**CLPP, ATP-dependent Clp protease proteolytic subunit, mitochondrial in Homo sapiens (entries 1 to 260 of 782)**

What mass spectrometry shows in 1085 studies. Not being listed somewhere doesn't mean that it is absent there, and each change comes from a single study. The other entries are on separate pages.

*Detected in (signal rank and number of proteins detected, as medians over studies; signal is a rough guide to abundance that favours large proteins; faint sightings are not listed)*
- IGROV1 cells — rank 150 of 5200 (1 study)
- OVSAHO cells — rank 160 of 5000 (1 study)
- KURAMOCHI cells — rank 160 of 5100 (1 study)
- NIH:OVCAR-3 cells — rank 180 of 4900 (1 study)
- ES-2 cells — rank 180 of 4800 (1 study)
- CaOV3 cells — rank 360 of 5000 (1 study)
- aortic smooth muscle cells — rank 410 of 5300 (1 study)
- CuFi-5 cells — rank 390 of 3700 (1 study)
- OV231 cells — rank 590 of 7200 (1 study)
- HCT-15 cells — rank 580 of 5900 (2 studies, 310 to 850)
- BT40 cells — rank 530 of 4600 (1 study)
- jejunal enterocytes — rank 660 of 6200 (1 study)
- KMS-34 cells — rank 600 of 4700 (1 study)
- rectal cancer — rank 560 of 4000 (1 study)
- intracellular in epithelial cells (Pseudomonas aeruginosa with Homo sapiens) — rank 610 of 4200 (1 study)
- Merkel cell carcinoma xenograft tumor (Homo sapiens with Mus musculus) — rank 980 of 11000 (1 study)
- HEK293 Flp-In cells — rank 880 of 8400 (1 study)
- jejunal enteroids — rank 780 of 6700 (1 study)
- MM.1S cells — rank 760 of 5600 (8 studies, middle half 680 to 1300)
- NCI-H23 cells — rank 790 of 6100 (2 studies, 690 to 890)
- OECM-1 cells — rank 840 of 6700 (1 study)
- cultured cancer cells — rank 980 of 8300 (1 study)
- OMM2.3 cells — rank 630 of 3300 (1 study)
- PEO1 cells — rank 890 of 6300 (1 study)
- jejunal mucosa — rank 910 of 6400 (1 study)
- MV4-11 cells — rank 910 of 6300 (6 studies, 540 to 1400)
- RH36 cells — rank 750 of 4300 (1 study)
- lymphoma cell lines — rank 1100 of 9100 (1 study)
- OV81.2 cells — rank 1000 of 7200 (1 study)
- patient-derived tumoroids — rank 1000 of 6600 (1 study)
- occipital artery — rank 800 of 4200 (1 study)
- TEX cells — rank 1000 of 6800 (1 study)
- HMy2.C1R cells — rank 1100 of 7700 (1 study)
- CD4+ CAR-T cells — rank 920 of 5100 (1 study)
- RPMI-8226 cells — rank 920 of 4900 (3 studies, 820 to 980)
- AMO-1 cells — rank 840 of 3900 (2 studies, 480 to 1200)
- breast cell lines — rank 670 of 2300 (1 study)
- LNCaP cells — rank 980 of 5000 (8 studies, middle half 760 to 1200)
- skin organoid epidermis — rank 1200 of 7100 (1 study)
- OPM-2 cells — rank 1300 of 8100 (1 study)
- pheochromocytoma cells — rank 850 of 3600 (1 study)
- 22Rv1 cells — rank 1000 of 5100 (9 studies, middle half 630 to 1200)
- bone marrow plasma cells — rank 990 of 4900 (2 studies, 640 to 1300)
- OVCAR-8 cells — rank 1100 of 6000 (3 studies, 860 to 2700)
- Huh7 xenograft tumor (Homo sapiens with Mus musculus) — rank 970 of 4400 (1 study)
- OVCAR-3 cells — rank 1300 of 7300 (3 studies, 880 to 2200)
- NCI-H929 cells — rank 1400 of 8500 (1 study)
- pluripotent stem cells — rank 1100 of 5600 (1 study)
- LPS141 cells — rank 1200 of 6600 (1 study)
- transplanted colon organoids — rank 1000 of 4700 (1 study)
- QBI-293 cells — rank 1300 of 7000 (1 study)
- myospheres — rank 760 of 2500 (1 study)
- SK-N-BE(2) cells — rank 1200 of 6600 (2 studies, 1200 to 1300)
- proximal tubular epithelial cells — rank 1200 of 6400 (1 study)
- LP-1 cells — rank 1400 of 8100 (1 study)
- mammary xenograft tumor (Homo sapiens with Mus musculus) — rank 1400 of 8100 (1 study)
- cultured adipocytes — rank 1200 of 6000 (1 study)
- Flp-In 293 cells — rank 1400 of 7700 (1 study)
- CD34+ bone marrow cells — rank 1000 of 4100 (1 study)
- JHOC-5 cells — rank 1300 of 6900 (2 studies, 190 to 2500)
- MCF10A cells — rank 1200 of 5600 (9 studies, middle half 1000 to 1300)
- Hs 578T cells — rank 1200 of 5600 (2 studies, 1100 to 1300)
- NB1 cells — rank 1500 of 8300 (2 studies, 1200 to 1800)
- T-REx-293 cells — rank 1400 of 7100 (2 studies, 1300 to 1400)
- colon organoids — rank 1400 of 7500 (1 study)
- hepatocyte spheroids — rank 930 of 3200 (3 studies, 900 to 1400)
- HL-60 cells — rank 1200 of 5400 (5 studies, 910 to 2500)
- ovarian clear cell carcinoma cells — rank 1300 of 6100 (1 study)
- SK-MEL-28 cells — rank 1400 of 7000 (2 studies, 1300 to 1500)
- HK-2 cells — rank 1100 of 4600 (2 studies, 890 to 1400)
- DKFZ-BT40 cells — rank 1200 of 5600 (1 study)
- SK-N-BE(2)-C cells — rank 1100 of 4700 (1 study)
- ABC-1 cells — rank 960 of 3300 (1 study)
- CD4+ T cells — rank 1200 of 5200 (4 studies, 1100 to 2000)
- peripheral blood AML blasts — rank 1300 of 5500 (1 study)
- prostate cancer cells — rank 1400 of 7100 (3 studies, 440 to 2600)
- liver sinusoidal endothelial cells — rank 1400 of 6800 (1 study)
- MEG-01 cells — rank 1500 of 7300 (2 studies, 970 to 2000)
- MOLM-13 cells — rank 1300 of 5800 (3 studies, 1300 to 1700)
- THP-1 cells (Homo sapiens with Semliki Forest virus) — rank 1200 of 4900 (1 study)
- leukemic stem/progenitor cells — rank 1500 of 7800 (1 study)
- HEK293 cells — rank 1400 of 5900 (48 studies, middle half 1100 to 1800)
- colon goblet cells — rank 1400 of 6800 (1 study)
- neural stem cells — rank 1600 of 8400 (2 studies)
- AML cells — rank 1300 of 5800 (4 studies, 630 to 2100)
- U251 cells — rank 1300 of 5400 (3 studies, 1100 to 2300)
- glioblastoma primary cells — rank 990 of 3200 (1 study)
- HMC3 cells — rank 1600 of 8100 (2 studies, 1500 to 1700)
- DLD-1 cells — rank 1200 of 4200 (8 studies, middle half 1100 to 1300)
- HSMM-C3 cells — rank 1100 of 4100 (1 study)
- SK-MEL-2 cells — rank 1400 of 6600 (1 study)
- U-87 MG cells — rank 1500 of 7400 (3 studies, 920 to 1600)
- DKFZ-BT66 cells — rank 1400 of 5700 (1 study)
- 1321N1 cells — rank 1900 of 11000 (1 study)
- AC16 cells — rank 1400 of 6500 (2 studies, 1400 to 1500)
- NCI-H292 cells — rank 810 of 2000 (1 study)
- colon cancer cells — rank 1400 of 6100 (1 study)
- LS180 cells — rank 1900 of 11000 (1 study)
- Jurkat cells — rank 1400 of 6200 (17 studies, middle half 1100 to 1800)
- PSN1 cells — rank 1700 of 8900 (1 study)
- KCNR cells — rank 1700 of 8700 (1 study)
- SK-OV-3 cells — rank 1200 of 4400 (4 studies, 110 to 1900)
- CD8+ T cells — rank 970 of 2800 (2 studies, 740 to 1200)
- SK-N-BE(2) cells (Homo sapiens with Human alphaherpesvirus 3) — rank 1400 of 5600 (1 study)
- BT12 cells — rank 900 of 2400 (1 study)
- epithelial cells — rank 990 of 2900 (1 study)
- RD cells — rank 1600 of 7700 (2 studies, 1200 to 2100)
- 1411H cells — rank 860 of 2100 (1 study)
- GP2d cells — rank 1500 of 6200 (1 study)
- HD-MB03 cells — rank 1200 of 4300 (2 studies, 1200 to 1300)
- liver spheroids — rank 1200 of 3700 (2 studies, 830 to 1500)
- pancreatic ductal adenocarcinoma xenograft (Homo sapiens with Mus musculus) — rank 1000 of 2800 (1 study)
- HEK293A cells — rank 1300 of 4400 (1 study)
- HEK293T cells (Homo sapiens with Severe acute respiratory syndrome coronavirus 2) — rank 1400 of 5200 (1 study)
- intestinal organoid monolayers (Homo sapiens with microbial community) — rank 1500 of 6300 (1 study)
- granulosa cells — rank 1200 of 4000 (4 studies, 1200 to 3700)
- OCI-AML5 cells — rank 1500 of 5900 (1 study)
- amniotic fluid cells — rank 1000 of 2700 (1 study)
- bronchoalveolar lavage fluid — rank 1300 of 4600 (1 study)
- LS1034 cells — rank 1700 of 7900 (1 study)
- hepatocytes — rank 1200 of 3500 (7 studies, 890 to 1500)
- NCI-H1975 cells — rank 1400 of 5500 (2 studies, 1400 to 1500)
- EGI-1 cells — rank 1500 of 5800 (1 study)
- Ramos cells — rank 1300 of 4500 (5 studies, 1000 to 1800)
- HEK293T cells — rank 1400 of 5400 (44 studies, middle half 1200 to 1900)
- N/TERT-1 keratinocytes — rank 1600 of 6900 (1 study)
- SK-MEL-239 cells — rank 1400 of 4700 (1 study)
- prostate — rank 1400 of 4700 (2 studies, 1100 to 1600)
- iPSC-derived cardiomyocytes — rank 1600 of 6100 (6 studies, 850 to 3700)
- SeAx cells — rank 1200 of 3500 (1 study)
- THP-1 cells — rank 1400 of 5000 (16 studies, middle half 1100 to 1900)
- prostate cancer organoids — rank 1700 of 7100 (1 study)
- gingival epithelial cells — rank 680 of 1100 (1 study)
- tonsil — rank 1400 of 5000 (1 study)
- hepatic stellate cells — rank 1600 of 6400 (1 study)
- CD8+ CAR-T cells — rank 1600 of 6400 (1 study)
- OE33 cells — rank 1500 of 5500 (1 study)
- H1688 cells — rank 940 of 2200 (1 study)
- BEAS-2B cells — rank 1000 of 2500 (1 study)
- HFFF2 cells (Homo sapiens with Human betaherpesvirus 5) — rank 1700 of 6800 (1 study)
- gastric cancer cell lines — rank 1800 of 7500 (1 study)
- JeKo-1 cells — rank 1500 of 5500 (1 study)
- A431 cells — rank 1800 of 7900 (3 studies, 1700 to 2700)
- bone marrow mesenchymal stem cells — rank 1400 of 4400 (2 studies, 1000 to 1700)
- NCI-H660 cells — rank 2000 of 9500 (1 study)
- diffuse intrinsic pontine glioma cells — rank 1100 of 2600 (1 study)
- trophectoderm stem cells — rank 1100 of 3000 (1 study)
- glioblastoma stem cells — rank 1000 of 2500 (1 study)
- adrenal gland — rank 1600 of 6300 (3 studies, 1400 to 1800)
- type 2 skeletal muscle fibers — rank 900 of 1900 (1 study)
- mobilized peripheral blood CD34+ cells — rank 1900 of 8300 (1 study)
- brain organoids (Homo sapiens with Oropouche virus) — rank 1500 of 5200 (1 study)
- BE(2)-C cells — rank 1500 of 5400 (2 studies, 1500 to 1600)
- HCT116 cells — rank 1500 of 5100 (34 studies, middle half 1300 to 1800)
- enteroids — rank 1700 of 6300 (1 study)
- PC-3 cells — rank 1700 of 6600 (8 studies, middle half 1500 to 1900)
- bladder cancer cell lines — rank 1500 of 4900 (1 study)
- induced hepatocytes — rank 1600 of 5900 (1 study)
- SF188 cells — rank 1100 of 2800 (1 study)
- Expi293F cells — rank 1200 of 3400 (1 study)
- naive pluripotent stem cells — rank 1400 of 4300 (1 study)
- temporal artery — rank 1400 of 4200 (1 study)
- KBM-7 cells — rank 1900 of 7500 (1 study)
- OCI-Ly1 cells — rank 1900 of 7900 (1 study)
- SW480 cells — rank 1800 of 6700 (8 studies, middle half 1600 to 2300)
- umbilical vein endothelial cells — rank 1600 of 5600 (4 studies, 1400 to 2000)
- SW1990 cells — rank 1800 of 7000 (1 study)
- subcutaneous adipose tissue — rank 1400 of 3900 (3 studies, 1100 to 3200)
- A375R cells — rank 1700 of 5600 (1 study)
- SKOV3-IP1 cells — rank 1800 of 6300 (1 study)
- patient-derived glioblastoma cells — rank 1400 of 4100 (1 study)
- MDA-MB-415 cells — rank 1400 of 4000 (1 study)
- acute myeloid leukemia cells — rank 1400 of 4300 (1 study)
- TT cells — rank 2000 of 8100 (1 study)
- LS174T cells — rank 1500 of 4700 (2 studies, 1500 to 1600)
- KARPAS-45 cells — rank 1300 of 3400 (1 study)
- telencephalic organoids — rank 1700 of 5900 (1 study)
- D283 Med cells — rank 2200 of 9600 (1 study)
- T47D cells — rank 1600 of 4800 (7 studies, 930 to 3000)
- RKO cells — rank 1700 of 5900 (7 studies, 1300 to 3600)
- kidney cortex — rank 1500 of 4600 (2 studies, 1100 to 2000)
- A549-ACE2 cells (Homo sapiens with Severe acute respiratory syndrome-related coronavirus) — rank 1700 of 5700 (1 study)
- endometrium — rank 1400 of 4000 (1 study)
- valve interstitial cells — rank 2000 of 7600 (1 study)
- HAP1 cells — rank 1900 of 7000 (12 studies, middle half 1800 to 2200)
- 293T cells — rank 1700 of 5400 (2 studies, 1300 to 2000)
- EBC-1 cells — rank 1600 of 5000 (2 studies, 1300 to 1900)
- U937 cells — rank 1700 of 5400 (6 studies, 1400 to 2700)
- liver metastasis — rank 1900 of 7000 (1 study)
- VL-17A cells — rank 1800 of 6100 (1 study)
- MUTZ-3 cells — rank 1500 of 4200 (1 study)
- differentiated neural progenitor cells — rank 1800 of 5900 (1 study)
- K029A cells — rank 1900 of 6600 (1 study)
- A549-ACE2 cells — rank 1800 of 5700 (3 studies, 1700 to 3800)
- OCI-AML2 cells — rank 1700 of 5200 (2 studies, 1300 to 2100)
- THP-1 cells (Homo sapiens with Mycobacterium marinum) — rank 1300 of 3100 (1 study)
- HEL92.1.7 cells — rank 1800 of 5800 (1 study)
- NCI-H2030 cells — rank 1800 of 5600 (2 studies, 1300 to 2200)
- SK-MEL-147 cells — rank 2100 of 8000 (1 study)
- SUP-T1 cells — rank 1200 of 2700 (2 studies, 930 to 1500)
- MAST109 cells — rank 2200 of 8700 (1 study)
- KG-1a cells — rank 1800 of 6000 (1 study)
- regulatory T cells — rank 1300 of 3100 (1 study)
- breast tumor — rank 1600 of 4600 (5 studies, 740 to 2300)
- ML-2 cells — rank 1800 of 5800 (1 study)
- A1847 cells — rank 1600 of 4400 (1 study)
- PLB-985 cells — rank 1800 of 5900 (1 study)
- H460 cells — rank 1700 of 4800 (2 studies, 1600 to 1700)
- SD-1 cells — rank 1800 of 5700 (1 study)
- Huh7 cells — rank 2100 of 7300 (10 studies, middle half 1300 to 2500)
- HPAF-II cells — rank 1400 of 3400 (2 studies, 1000 to 1800)
- MelJuSo cells — rank 1700 of 5000 (2 studies, 1700 to 1800)
- 293T cells (Homo sapiens with Severe acute respiratory syndrome coronavirus 2) — rank 2100 of 7600 (1 study)
- RMG-1 cells — rank 1200 of 2500 (1 study)
- A549 cells (Homo sapiens with Influenza A virus) — rank 2000 of 7100 (4 studies, 1000 to 3000)
- MD55A3 cells — rank 2100 of 7700 (1 study)
- GSC456 glioblastoma stem cells — rank 2000 of 7000 (1 study)
- Caco-2 cells — rank 1700 of 4900 (6 studies, 930 to 2800)
- WaGa cells (Homo sapiens with Merkel cell polyomavirus) — rank 1600 of 4200 (1 study)
- MDA-MB-468 cells — rank 1800 of 5600 (5 studies, 1500 to 2500)
- H1299 cells — rank 2100 of 7300 (3 studies, 1800 to 2400)
- SW1463 cells — rank 2300 of 8600 (1 study)
- A549-ACE2 cells (Homo sapiens with Severe acute respiratory syndrome coronavirus 2) — rank 1800 of 5700 (3 studies, 1700 to 3800)
- OMM2.5 cells — rank 1400 of 3400 (1 study)
- WM239A cells — rank 2100 of 7200 (1 study)
- peripheral blood leukemia cells — rank 1800 of 5600 (3 studies, 1300 to 2100)
- SNU-C5 cells (Homo sapiens with Escherichia coli) — rank 2400 of 9100 (1 study)
- tumor pericytes — rank 1800 of 5600 (1 study)
- MOLT-16 cells — rank 1400 of 3400 (1 study)
- HEL cells — rank 1800 of 5500 (1 study)
- mature monocyte-derived dendritic cells (Homo sapiens with human herpesvirus 1) — rank 1500 of 3800 (1 study)
- lung adenocarcinoma cells — rank 2100 of 7100 (2 studies, 1200 to 3000)
- hepatocyte-like cells — rank 1400 of 3300 (1 study)
- osteosarcoma cells — rank 2100 of 7100 (1 study)
- H4 neuroglioma cells — rank 1500 of 3500 (1 study)
- prostate tumor xenograft — rank 970 of 1500 (1 study)
- A673 cells — rank 1900 of 5900 (2 studies, 1500 to 2300)
- cerebral organoids — rank 2000 of 6100 (7 studies, 1500 to 2900)
- low-grade serous ovarian carcinoma cell lines — rank 1900 of 5500 (1 study)
- H1975 cells — rank 1400 of 3000 (1 study)
- liver — rank 1800 of 4800 (17 studies, middle half 1600 to 2100)
- bronchial epithelial cells (Homo sapiens with Severe acute respiratory syndrome coronavirus 2) — rank 1900 of 5400 (1 study)
- liver endothelial cells — rank 2300 of 8400 (1 study)
- BT-20 cells — rank 2000 of 6000 (2 studies, 1400 to 2500)
- SIG-M5 cells — rank 1900 of 5800 (1 study)
- MIA PaCa-2 cells — rank 2000 of 6100 (9 studies, middle half 1800 to 2300)
- ALL-SIL cells — rank 1500 of 3300 (1 study)
- SK-N-SH cells — rank 1500 of 3300 (1 study)
- iPSC-derived microglia — rank 2100 of 6500 (3 studies, 880 to 2200)
- UT-7 cells — rank 2000 of 5900 (1 study)
- fibroblasts (Homo sapiens with human cytomegalovirus) — rank 2100 of 6600 (1 study)
- JJN-3 cells — rank 2400 of 8400 (1 study)
- Mast97 cells — rank 2400 of 8700 (1 study)
- medulloblastoma tumor — rank 2300 of 8300 (1 study)
- MCF-7 cells — rank 1800 of 5000 (27 studies, middle half 1300 to 2400)
- KM12 cells — rank 2100 of 6700 (1 study)
- T cells — rank 1600 of 3700 (5 studies, 1000 to 2900)
- bronchial epithelial cells — rank 1700 of 4600 (2 studies, 1300 to 2200)
- WM-266-4 cells — rank 1300 of 2500 (1 study)
- monocyte-derived macrophages — rank 1800 of 5000 (8 studies, middle half 1000 to 2900)